**Caspase 7 (Casp7) in Rattus norvegicus [O88550]**

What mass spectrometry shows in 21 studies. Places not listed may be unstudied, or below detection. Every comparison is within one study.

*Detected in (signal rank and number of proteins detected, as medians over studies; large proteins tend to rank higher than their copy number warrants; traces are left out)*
* PC12 cells: rank 1700 of 3900 (1 study)
* oligodendrocyte precursor cells: rank 1800 of 3400 (1 study)
* liver: rank 2000 of 4300 (4 studies, 1600 to 3800)
* Sertoli cells: rank 2200 of 4400 (1 study)
* ovary: rank 1600 of 2400 (1 study)
* astrocytes: rank 2000 of 3700 (1 study)
* spermatocytes: rank 2200 of 4300 (1 study)
* spermatids: rank 2400 of 4200 (1 study)
* lung: rank 3300 of 7600 (2 studies, 3200 to 3500)
* cardiomyocytes: rank 3100 of 5500 (1 study)
* heart: rank 3200 of 5500 (2 studies, 2800 to 3600)
* cultured neuronal cells: rank 3500 of 6300 (1 study)
* neurointermediate lobe of pituitary: rank 5200 of 7800 (1 study)
* INS-1E cells: rank 6100 of 10000 (1 study)

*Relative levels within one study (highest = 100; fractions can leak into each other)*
* fractions of INS-1E cells: cytoplasm 100, whole 35

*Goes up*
* TNBS-induced ulcerative colitis vs untreated control, in colon tissue of rats: 1.6× (n=3)
* Tbx18 transduction vs GFP transduction, in neonatal rat ventricular myocytes in culture: 1.4× (n=5)

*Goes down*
* bile acid diet (1% w/w, 10 days) vs control diet, in colonic epithelial cells isolated from male Wistar Munich rats: 1.5× (n=5)
* iE-DAP with CDX vs iE-DAP alone, in rat alveolar macrophage NR8383 cells: 1.7× (n=4)

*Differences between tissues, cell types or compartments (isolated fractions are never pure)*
* cytoplasm vs total lysate, in Rattus norvegicus INS-1E cells: 2.1× higher (n=3)